Proteome of primary T cells from healthy human donors [1-224 of 5379]

Primary T cells from healthy human donors were lysed whole and their proteins measured by label-free data-independent acquisition mass spectrometry. These donors serve as the reference group in a study of proteasome-associated autoinflammatory syndromes. In these inherited disorders, defects in proteasome subunits impair protein degradation and drive chronic interferon-linked inflammation.

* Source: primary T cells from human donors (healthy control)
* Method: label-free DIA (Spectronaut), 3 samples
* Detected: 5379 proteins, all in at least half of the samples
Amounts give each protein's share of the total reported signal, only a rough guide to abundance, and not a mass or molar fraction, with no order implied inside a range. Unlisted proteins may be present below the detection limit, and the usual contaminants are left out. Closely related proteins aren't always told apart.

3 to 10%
{"Symbol": "ACTB", "Protein id": "P60709", "Description": "Actin, cytoplasmic 1"}
{"Symbol": "H2AC11/H2AC7/H2AC12/…", "Protein id": "P0C0S8", "Description": "Histone H2A type 1"}
{"Symbol": "H3C1", "Protein id": "P68431", "Description": "Histone H3.1"}
{"Symbol": "H4C1", "Protein id": "P62805", "Description": "Histone H4"}

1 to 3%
{"Gene name": "EEF1A1", "Protein id": "P68104", "Description": "Elongation factor 1-alpha 1"}
{"Gene name": "GAPDH", "Protein id": "P04406", "Description": "Glyceraldehyde-3-phosphate dehydrogenase"}
{"Gene name": "H1-4", "Protein id": "P10412", "Description": "Histone H1.4"}
{"Gene name": "H1-5", "Protein id": "P16401", "Description": "Histone H1.5"}
{"Gene name": "H2BC12/H2BC12L/H2BC5/…", "Protein id": "O60814", "Description": "Histone H2B type 1-K"}
{"Gene name": "PFN1", "Protein id": "P07737", "Description": "Profilin-1"}
{"Gene name": "VIM", "Protein id": "P08670", "Description": "Vimentin"}

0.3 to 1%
{"Gene name": "ALDOA", "Accession": "P04075", "Protein": "Fructose-bisphosphate aldolase A"}
{"Gene name": "ANXA2", "Accession": "P07355", "Protein": "Annexin A2"}
{"Gene name": "ARHGDIB", "Accession": "P52566", "Protein": "Rho GDP-dissociation inhibitor 2"}
{"Gene name": "CFL1", "Accession": "P23528", "Protein": "Cofilin-1"}
{"Gene name": "CORO1A", "Accession": "P31146", "Protein": "Coronin-1A"}
{"Gene name": "ENO1", "Accession": "P06733", "Protein": "Alpha-enolase"}
{"Gene name": "HMGB2", "Accession": "P26583", "Protein": "High mobility group protein B2"}
{"Gene name": "HNRNPA2B1", "Accession": "P22626", "Protein": "Heterogeneous nuclear ribonucleoproteins A2/B1"}
{"Gene name": "HNRNPK", "Accession": "P61978", "Protein": "Heterogeneous nuclear ribonucleoprotein K"}
{"Gene name": "HSP90AB1", "Accession": "P08238", "Protein": "Heat shock protein HSP 90-beta"}
{"Gene name": "HSPA8", "Accession": "P11142", "Protein": "Heat shock cognate 71 kDa protein"}
{"Gene name": "LCP1", "Accession": "P13796", "Protein": "Plastin-2"}
{"Gene name": "LDHA", "Accession": "P00338", "Protein": "L-lactate dehydrogenase A chain"}
{"Gene name": "LDHB", "Accession": "P07195", "Protein": "L-lactate dehydrogenase B chain"}
{"Gene name": "LGALS1", "Accession": "P09382", "Protein": "Galectin-1"}
{"Gene name": "PGK1", "Accession": "P00558", "Protein": "Phosphoglycerate kinase 1"}
{"Gene name": "PKM", "Accession": "P14618", "Protein": "Pyruvate kinase PKM"}
{"Gene name": "PLS3", "Accession": "P13797", "Protein": "Plastin-3"}
{"Gene name": "PPIA", "Accession": "P62937", "Protein": "Peptidyl-prolyl cis-trans isomerase A"}
{"Gene name": "PRDX1", "Accession": "Q06830", "Protein": "Peroxiredoxin-1"}
{"Gene name": "RPS27A", "Accession": "P62979", "Protein": "Ubiquitin-ribosomal protein eS31 fusion protein"}
{"Gene name": "S100A4", "Accession": "P26447", "Protein": "Protein S100-A4"}
{"Gene name": "TPI1", "Accession": "P60174", "Protein": "Triosephosphate isomerase"}
{"Gene name": "TRAP1", "Accession": "Q12931", "Protein": "Heat shock protein 75 kDa, mitochondrial"}
{"Gene name": "TUBA1B", "Accession": "P68363", "Protein": "Tubulin alpha-1B chain"}
{"Gene name": "TUBB", "Accession": "P07437", "Protein": "Tubulin beta chain"}
{"Gene name": "TUBB4B", "Accession": "P68371", "Protein": "Tubulin beta-4B chain"}
{"Gene name": "YWHAZ", "Accession": "P63104", "Protein": "14-3-3 protein zeta/delta"}

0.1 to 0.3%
{"Gene": "ACTN4", "Accession": "O43707", "Description": "Alpha-actinin-4"}
{"Gene": "ACTR2", "Accession": "P61160", "Description": "Actin-related protein 2"}
{"Gene": "ACTR3", "Accession": "P61158", "Description": "Actin-related protein 3"}
{"Gene": "AHNAK", "Accession": "Q09666", "Description": "Neuroblast differentiation-associated protein AHNAK"}
{"Gene": "ANXA1", "Accession": "P04083", "Description": "Annexin A1"}
{"Gene": "ANXA5", "Accession": "P08758", "Description": "Annexin A5"}
{"Gene": "ANXA6", "Accession": "P08133", "Description": "Annexin A6"}
{"Gene": "ARHGDIA", "Accession": "P52565", "Description": "Rho GDP-dissociation inhibitor 1"}
{"Gene": "ARPC1B", "Accession": "O15143", "Description": "Actin-related protein 2/3 complex subunit 1B"}
{"Gene": "ARPC2", "Accession": "O15144", "Description": "Actin-related protein 2/3 complex subunit 2"}
{"Gene": "ATP5F1A", "Accession": "P25705", "Description": "ATP synthase F(1) complex subunit alpha, mitochondrial"}
{"Gene": "ATP5F1B", "Accession": "P06576", "Description": "ATP synthase F(1) complex subunit beta, mitochondrial"}
{"Gene": "CALM1/CALM2/CALM3", "Accession": "P0DP23", "Description": "Calmodulin-1"}
{"Gene": "CALR", "Accession": "P27797", "Description": "Calreticulin"}
{"Gene": "CAP1", "Accession": "Q01518", "Description": "Adenylyl cyclase-associated protein 1"}
{"Gene": "CAPZA1", "Accession": "P52907", "Description": "F-actin-capping protein subunit alpha-1"}
{"Gene": "CAPZB", "Accession": "P47756", "Description": "F-actin-capping protein subunit beta"}
{"Gene": "CLIC1", "Accession": "O00299", "Description": "Chloride intracellular channel protein 1"}
{"Gene": "COTL1", "Accession": "Q14019", "Description": "Coactosin-like protein"}
{"Gene": "EEF2", "Accession": "P13639", "Description": "Elongation factor 2"}
{"Gene": "EFTUD2", "Accession": "Q15029", "Description": "116 kDa U5 small nuclear ribonucleoprotein component"}
{"Gene": "EIF5A", "Accession": "P63241", "Description": "Eukaryotic translation initiation factor 5A-1"}
{"Gene": "FLNA", "Accession": "P21333", "Description": "Filamin-A"}
{"Gene": "GPI", "Accession": "P06744", "Description": "Glucose-6-phosphate isomerase"}
{"Gene": "GZMA", "Accession": "P12544", "Description": "Granzyme A"}
{"Gene": "GZMB", "Accession": "P10144", "Description": "Granzyme B"}
{"Gene": "GZMH", "Accession": "P20718", "Description": "Granzyme H"}
{"Gene": "H2BC26", "Accession": "Q8N257", "Description": "Histone H2B type 3-B"}
{"Gene": "HLA-B", "Accession": "P01889", "Description": "HLA class I histocompatibility antigen, B alpha chain"}
{"Gene": "HLA-DRB1", "Accession": "P01911", "Description": "HLA class II histocompatibility antigen, DRB1 beta chain"}
{"Gene": "HMGB1", "Accession": "P09429", "Description": "High mobility group protein B1"}
{"Gene": "HNRNPA1", "Accession": "P09651", "Description": "Heterogeneous nuclear ribonucleoprotein A1"}
{"Gene": "HNRNPA3", "Accession": "P51991", "Description": "Heterogeneous nuclear ribonucleoprotein A3"}
{"Gene": "HNRNPC", "Accession": "P07910", "Description": "Heterogeneous nuclear ribonucleoproteins C1/C2"}
{"Gene": "HNRNPD", "Accession": "Q14103", "Description": "Heterogeneous nuclear ribonucleoprotein D0"}
{"Gene": "HNRNPU", "Accession": "Q00839", "Description": "Heterogeneous nuclear ribonucleoprotein U"}
{"Gene": "HSP90AA1", "Accession": "P07900", "Description": "Heat shock protein HSP 90-alpha"}
{"Gene": "HSP90B1", "Accession": "P14625", "Description": "Endoplasmin"}
{"Gene": "HSPA1A/HSPA1B", "Accession": "P0DMV8", "Description": "Heat shock 70 kDa protein 1A"}
{"Gene": "HSPA5", "Accession": "P11021", "Description": "Endoplasmic reticulum chaperone BiP"}
{"Gene": "HSPD1", "Accession": "P10809", "Description": "60 kDa heat shock protein, mitochondrial"}
{"Gene": "HSPE1", "Accession": "P61604", "Description": "10 kDa heat shock protein, mitochondrial"}
{"Gene": "LMNB1", "Accession": "P20700", "Description": "Lamin-B1"}
{"Gene": "LSP1", "Accession": "P33241", "Description": "Lymphocyte-specific protein 1"}
{"Gene": "MSN", "Accession": "P26038", "Description": "Moesin"}
{"Gene": "MYH9", "Accession": "P35579", "Description": "Myosin-9"}
{"Gene": "MYL12B/MYL12A", "Accession": "O14950", "Description": "Myosin regulatory light chain 12B"}
{"Gene": "MYL6", "Accession": "P60660", "Description": "Myosin light polypeptide 6"}
{"Gene": "NCL", "Accession": "P19338", "Description": "Nucleolin"}
{"Gene": "NME2", "Accession": "P22392", "Description": "Nucleoside diphosphate kinase B"}
{"Gene": "NPM1", "Accession": "P06748", "Description": "Nucleophosmin"}
{"Gene": "PA2G4", "Accession": "Q9UQ80", "Description": "Proliferation-associated protein 2G4"}
{"Gene": "PARK7", "Accession": "Q99497", "Description": "Parkinson disease protein 7"}
{"Gene": "PDIA3", "Accession": "P30101", "Description": "Protein disulfide-isomerase A3"}
{"Gene": "PGAM1", "Accession": "P18669", "Description": "Phosphoglycerate mutase 1"}
{"Gene": "PPIB", "Accession": "P23284", "Description": "Peptidyl-prolyl cis-trans isomerase B"}
{"Gene": "PRDX2", "Accession": "P32119", "Description": "Peroxiredoxin-2"}
{"Gene": "PSME1", "Accession": "Q06323", "Description": "Proteasome activator complex subunit 1"}
{"Gene": "RAC2", "Accession": "P15153", "Description": "Ras-related C3 botulinum toxin substrate 2"}
{"Gene": "RAN", "Accession": "P62826", "Description": "GTP-binding nuclear protein Ran"}
{"Gene": "RDX", "Accession": "P35241", "Description": "Radixin"}
{"Gene": "RPL17", "Accession": "P18621", "Description": "Large ribosomal subunit protein uL22"}
{"Gene": "RPL18", "Accession": "Q07020", "Description": "Large ribosomal subunit protein eL18"}
{"Gene": "RPL23A", "Accession": "P62750", "Description": "Large ribosomal subunit protein uL23"}
{"Gene": "RPL27A", "Accession": "P46776", "Description": "Large ribosomal subunit protein uL15"}
{"Gene": "RPL4", "Accession": "P36578", "Description": "Large ribosomal subunit protein uL4"}
{"Gene": "RPL7", "Accession": "P18124", "Description": "Large ribosomal subunit protein uL30"}
{"Gene": "RPL7A", "Accession": "P62424", "Description": "Large ribosomal subunit protein eL8"}
{"Gene": "RPLP2", "Accession": "P05387", "Description": "Large ribosomal subunit protein P2"}
{"Gene": "RPS14", "Accession": "P62263", "Description": "Small ribosomal subunit protein uS11"}
{"Gene": "RPS18", "Accession": "P62269", "Description": "Small ribosomal subunit protein uS13"}
{"Gene": "RPS28", "Accession": "P62857", "Description": "Small ribosomal subunit protein eS28"}
{"Gene": "RPS3", "Accession": "P23396", "Description": "Small ribosomal subunit protein uS3"}
{"Gene": "RPS6", "Accession": "P62753", "Description": "Small ribosomal subunit protein eS6"}
{"Gene": "RPS8", "Accession": "P62241", "Description": "Small ribosomal subunit protein eS8"}
{"Gene": "RPS9", "Accession": "P46781", "Description": "Small ribosomal subunit protein uS4"}
{"Gene": "SET", "Accession": "Q01105", "Description": "Protein SET"}
{"Gene": "SH3BGRL3", "Accession": "Q9H299", "Description": "SH3 domain-binding glutamic acid-rich-like protein 3"}
{"Gene": "SLC25A3", "Accession": "Q00325", "Description": "Solute carrier family 25 member 3"}
{"Gene": "SLC25A6", "Accession": "P12236", "Description": "ADP/ATP translocase 3"}
{"Gene": "SOD1", "Accession": "P00441", "Description": "Superoxide dismutase [Cu-Zn]"}
{"Gene": "STMN1", "Accession": "P16949", "Description": "Stathmin"}
{"Gene": "SUB1", "Accession": "P53999", "Description": "Activated RNA polymerase II transcriptional coactivator p15"}
{"Gene": "TAGLN2", "Accession": "P37802", "Description": "Transgelin-2"}
{"Gene": "TALDO1", "Accession": "P37837", "Description": "Transaldolase"}
{"Gene": "TMPO", "Accession": "P42166", "Description": "Lamina-associated polypeptide 2, isoform alpha"}
{"Gene": "TPM3", "Accession": "P06753", "Description": "Tropomyosin alpha-3 chain"}
{"Gene": "TPM4", "Accession": "P67936", "Description": "Tropomyosin alpha-4 chain"}
{"Gene": "TUBB2A", "Accession": "Q13885", "Description": "Tubulin beta-2A chain"}
{"Gene": "TXN", "Accession": "P10599", "Description": "Thioredoxin"}
{"Gene": "UBE2N", "Accession": "P61088", "Description": "Ubiquitin-conjugating enzyme E2 N"}
{"Gene": "YWHAB", "Accession": "P31946", "Description": "14-3-3 protein beta/alpha"}

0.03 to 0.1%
{"Gene name": "ARF3/ARF1", "Protein id": "P61204", "Protein name": "ADP-ribosylation factor 3"}
{"Gene name": "ARPC4", "Protein id": "P59998", "Protein name": "Actin-related protein 2/3 complex subunit 4"}
{"Gene name": "B2M", "Protein id": "P61769", "Protein name": "Beta-2-microglobulin"}
{"Gene name": "CANX", "Protein id": "P27824", "Protein name": "Calnexin"}
{"Gene name": "CAPNS1", "Protein id": "P04632", "Protein name": "Calpain small subunit 1"}
{"Gene name": "CCT8", "Protein id": "P50990", "Protein name": "T-complex protein 1 subunit theta"}
{"Gene name": "CLTC", "Protein id": "Q00610", "Protein name": "Clathrin heavy chain 1"}
{"Gene name": "DDX39A", "Protein id": "O00148", "Protein name": "ATP-dependent RNA helicase DDX39A"}
{"Gene name": "EEF1D", "Protein id": "P29692", "Protein name": "Elongation factor 1-delta"}
{"Gene name": "EEF1G", "Protein id": "P26641", "Protein name": "Elongation factor 1-gamma"}
{"Gene name": "EFHD2", "Protein id": "Q96C19", "Protein name": "EF-hand domain-containing protein D2"}
{"Gene name": "EIF4A1", "Protein id": "P60842", "Protein name": "Eukaryotic initiation factor 4A-I"}
{"Gene name": "EZR", "Protein id": "P15311", "Protein name": "Ezrin"}
{"Gene name": "FUS", "Protein id": "P35637", "Protein name": "RNA-binding protein FUS"}
{"Gene name": "GDI2", "Protein id": "P50395", "Protein name": "Rab GDP dissociation inhibitor beta"}
{"Gene name": "GMFG", "Protein id": "O60234", "Protein name": "Glia maturation factor gamma"}
{"Gene name": "GNAI2", "Protein id": "P04899", "Protein name": "Guanine nucleotide-binding protein G(i) subunit alpha-2"}
{"Gene name": "GSTO1", "Protein id": "P78417", "Protein name": "Glutathione S-transferase omega-1"}
{"Gene name": "GSTP1", "Protein id": "P09211", "Protein name": "Glutathione S-transferase P"}
{"Gene name": "H2AZ1/H2AZ2", "Protein id": "P0C0S5", "Protein name": "Histone H2A.Z"}
{"Gene name": "H3-7", "Protein id": "Q5TEC6", "Protein name": "Histone H3-7"}
{"Gene name": "HCLS1", "Protein id": "P14317", "Protein name": "Hematopoietic lineage cell-specific protein"}
{"Gene name": "HLA-A", "Protein id": "P04439", "Protein name": "HLA class I histocompatibility antigen, A alpha chain"}
{"Gene name": "HNRNPH1", "Protein id": "P31943", "Protein name": "Heterogeneous nuclear ribonucleoprotein H"}
{"Gene name": "HNRNPL", "Protein id": "P14866", "Protein name": "Heterogeneous nuclear ribonucleoprotein L"}
{"Gene name": "HNRNPM", "Protein id": "P52272", "Protein name": "Heterogeneous nuclear ribonucleoprotein M"}
{"Gene name": "IQGAP1", "Protein id": "P46940", "Protein name": "Ras GTPase-activating-like protein IQGAP1"}
{"Gene name": "ITGB2", "Protein id": "P05107", "Protein name": "Integrin beta-2"}
{"Gene name": "LASP1", "Protein id": "Q14847", "Protein name": "LIM and SH3 domain protein 1"}
{"Gene name": "LMNA", "Protein id": "P02545", "Protein name": "Prelamin-A/C"}
{"Gene name": "MACROH2A1", "Protein id": "O75367", "Protein name": "Core histone macro-H2A.1"}
{"Gene name": "MDH1", "Protein id": "P40925", "Protein name": "Malate dehydrogenase, cytoplasmic"}
{"Gene name": "MDH2", "Protein id": "P40926", "Protein name": "Malate dehydrogenase, mitochondrial"}
{"Gene name": "METAP2", "Protein id": "P50579", "Protein name": "Methionine aminopeptidase 2"}
{"Gene name": "MYO1G", "Protein id": "B0I1T2", "Protein name": "Unconventional myosin-Ig"}
{"Gene name": "NAP1L4", "Protein id": "Q99733", "Protein name": "Nucleosome assembly protein 1-like 4"}
{"Gene name": "NHERF1", "Protein id": "O14745", "Protein name": "Na(+)/H(+) exchange regulatory cofactor NHE-RF1"}
{"Gene name": "NONO", "Protein id": "Q15233", "Protein name": "Non-POU domain-containing octamer-binding protein"}
{"Gene name": "P4HB", "Protein id": "P07237", "Protein name": "Protein disulfide-isomerase"}
{"Gene name": "PCBP1", "Protein id": "Q15365", "Protein name": "Poly(rC)-binding protein 1"}
{"Gene name": "PCBP2", "Protein id": "Q15366", "Protein name": "Poly(rC)-binding protein 2"}
{"Gene name": "PDIA6", "Protein id": "Q15084", "Protein name": "Protein disulfide-isomerase A6"}
{"Gene name": "PMM2", "Protein id": "O15305", "Protein name": "Phosphomannomutase 2"}
{"Gene name": "POTEJ", "Protein id": "P0CG39", "Protein name": "POTE ankyrin domain family member J"}
{"Gene name": "PSMA1", "Protein id": "P25786", "Protein name": "Proteasome subunit alpha type-1"}
{"Gene name": "PSMA7", "Protein id": "O14818", "Protein name": "Proteasome subunit alpha type-7"}
{"Gene name": "PSME2", "Protein id": "Q9UL46", "Protein name": "Proteasome activator complex subunit 2"}
{"Gene name": "PTMA", "Protein id": "P06454", "Protein name": "Prothymosin alpha"}
{"Gene name": "PTPRC", "Protein id": "P08575", "Protein name": "Receptor-type tyrosine-protein phosphatase C"}
{"Gene name": "RAB11A", "Protein id": "P62491", "Protein name": "Ras-related protein Rab-11A"}
{"Gene name": "RAB1A", "Protein id": "P62820", "Protein name": "Ras-related protein Rab-1A"}
{"Gene name": "RACK1", "Protein id": "P63244", "Protein name": "Small ribosomal subunit protein RACK1"}
{"Gene name": "RAP1B", "Protein id": "P61224", "Protein name": "Ras-related protein Rap-1b"}
{"Gene name": "RHOA", "Protein id": "P61586", "Protein name": "Transforming protein RhoA"}
{"Gene name": "RPL11", "Protein id": "P62913", "Protein name": "Large ribosomal subunit protein uL5"}
{"Gene name": "RPL13", "Protein id": "P26373", "Protein name": "Large ribosomal subunit protein eL13"}
{"Gene name": "RPL14", "Protein id": "P50914", "Protein name": "Large ribosomal subunit protein eL14"}
{"Gene name": "RPL15", "Protein id": "P61313", "Protein name": "Large ribosomal subunit protein eL15"}
{"Gene name": "RPL22", "Protein id": "P35268", "Protein name": "Large ribosomal subunit protein eL22"}
{"Gene name": "RPL28", "Protein id": "P46779", "Protein name": "Large ribosomal subunit protein eL28"}
{"Gene name": "RPL3", "Protein id": "P39023", "Protein name": "Large ribosomal subunit protein uL3"}
{"Gene name": "RPL31", "Protein id": "P62899", "Protein name": "Large ribosomal subunit protein eL31"}
{"Gene name": "RPL6", "Protein id": "Q02878", "Protein name": "Large ribosomal subunit protein eL6"}
{"Gene name": "RPL8", "Protein id": "P62917", "Protein name": "Large ribosomal subunit protein uL2"}
{"Gene name": "RPLP0", "Protein id": "P05388", "Protein name": "Large ribosomal subunit protein uL10"}
{"Gene name": "RPS12", "Protein id": "P25398", "Protein name": "Small ribosomal subunit protein eS12"}
{"Gene name": "RPS13", "Protein id": "P62277", "Protein name": "Small ribosomal subunit protein uS15"}
{"Gene name": "RPS19", "Protein id": "P39019", "Protein name": "Small ribosomal subunit protein eS19"}
{"Gene name": "RPS2", "Protein id": "P15880", "Protein name": "Small ribosomal subunit protein uS5"}
{"Gene name": "RPS20", "Protein id": "P60866", "Protein name": "Small ribosomal subunit protein uS10"}
{"Gene name": "RPS3A", "Protein id": "P61247", "Protein name": "Small ribosomal subunit protein eS1"}
{"Gene name": "RPS4X", "Protein id": "P62701", "Protein name": "Small ribosomal subunit protein eS4, X isoform"}
{"Gene name": "RPSA", "Protein id": "P08865", "Protein name": "Small ribosomal subunit protein uS2"}
{"Gene name": "S100A6", "Protein id": "P06703", "Protein name": "Protein S100-A6"}
{"Gene name": "SFPQ", "Protein id": "P23246", "Protein name": "Splicing factor, proline- and glutamine-rich"}
{"Gene name": "SFXN1", "Protein id": "Q9H9B4", "Protein name": "Sideroflexin-1"}
{"Gene name": "SPTBN1", "Protein id": "Q01082", "Protein name": "Spectrin beta chain, non-erythrocytic 1"}
{"Gene name": "SQOR", "Protein id": "Q9Y6N5", "Protein name": "Sulfide:quinone oxidoreductase, mitochondrial"}
{"Gene name": "SRSF1", "Protein id": "Q07955", "Protein name": "Serine/arginine-rich splicing factor 1"}
{"Gene name": "STIP1", "Protein id": "P31948", "Protein name": "Stress-induced-phosphoprotein 1"}
{"Gene name": "SUMO2", "Protein id": "P61956", "Protein name": "Small ubiquitin-related modifier 2"}
{"Gene name": "SYNCRIP", "Protein id": "O60506", "Protein name": "Heterogeneous nuclear ribonucleoprotein Q"}
{"Gene name": "TKT", "Protein id": "P29401", "Protein name": "Transketolase"}
{"Gene name": "TUBA4A", "Protein id": "P68366", "Protein name": "Tubulin alpha-4A chain"}
{"Gene name": "VCP", "Protein id": "P55072", "Protein name": "Transitional endoplasmic reticulum ATPase"}
{"Gene name": "VDAC1", "Protein id": "P21796", "Protein name": "Non-selective voltage-gated ion channel VDAC1"}
{"Gene name": "WDR1", "Protein id": "O75083", "Protein name": "WD repeat-containing protein 1"}
{"Gene name": "XRCC5", "Protein id": "P13010", "Protein name": "X-ray repair cross-complementing protein 5"}
{"Gene name": "XRCC6", "Protein id": "P12956", "Protein name": "X-ray repair cross-complementing protein 6"}
{"Gene name": "YBX1", "Protein id": "P67809", "Protein name": "Y-box-binding protein 1"}
{"Gene name": "YWHAE", "Protein id": "P62258", "Protein name": "14-3-3 protein epsilon"}
{"Gene name": "YWHAH", "Protein id": "Q04917", "Protein name": "14-3-3 protein eta"}
{"Gene name": "YWHAQ", "Protein id": "P27348", "Protein name": "14-3-3 protein theta"}

Histones, cytoplasmic actin, glycolytic enzymes and cytoskeletal regulators dominate the top of the list. Leukocyte-specific proteins such as plastin-2, coronin-1A and Rho GDP-dissociation inhibitor 2 rank among the most abundant, as expected for lymphocytes. HLA class I heavy chain also ranks high, consistent with its abundance on T-cell surfaces.